**Arabidopsis thaliana RNS2 Ribonuclease 2 [P42814]**

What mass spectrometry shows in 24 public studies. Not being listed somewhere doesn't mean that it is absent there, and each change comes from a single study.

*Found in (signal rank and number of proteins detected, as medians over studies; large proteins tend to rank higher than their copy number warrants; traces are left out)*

- seed | rank 980 of 7800 (1 study)
- whole plant | rank 1900 of 7700 (2 studies, 1800 to 2000)
- mature pollen | rank 1600 of 3700 (1 study)
- dry seed | rank 1400 of 2800 (1 study)
- leaf | rank 1800 of 3100 (2 studies, 1800 to 1900)
- leaf epidermis | rank 2100 of 3700 (1 study)
- seedling | rank 2600 of 5600 (8 studies, middle half 1800 to 2900)
- root | rank 2800 of 6600 (5 studies, 1600 to 5000)
- shoot | rank 3200 of 5300 (2 studies, 2900 to 3600)

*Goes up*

- seedlings of Arabidopsis thaliana Col-0; 150 mM NaCl for 2 days vs untreated, in Col-0: 2.8× (n=3)
- Arabidopsis thaliana Col-0 plants; nitrogen starvation vs control with nitrogen: 1.6× (n=4)
- Arabidopsis thaliana plants; nitrogen starvation vs control with nitrogen, in atg7 knockout: 1.5× (n=4)

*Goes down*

- seeds of Arabidopsis thaliana accession Cvi-0 vs seeds of Arabidopsis thaliana accession Col-0; Cvi-0 vs Col-0, imbibed seeds, monosomal fraction: 2.6× (n=3)
- Arabidopsis thaliana plants; carbon starvation vs control with carbon, in atg5 knockout: quantified only in atg5 control (n=4)
- Arabidopsis thaliana plants; carbon starvation vs control with carbon, in atg7 knockout: quantified only in atg7 control (n=4)

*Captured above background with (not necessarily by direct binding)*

- streptavidin pull-downs from one-week-old Arabidopsis thaliana seedlings; CRWN1-TurboID pull-down vs wild-type control: quantified only in CRWN1 bait (n=3)
- m7GTP cap pull-downs from whole wild-type Col-0 Arabidopsis thaliana plants vs blank agarose bead pull-downs from whole wild-type Col-0 Arabidopsis thaliana plants; m7GTP cap pull-down vs blank agarose bead control, TuMV-infected: quantified only in WT TuMV cap (n=2)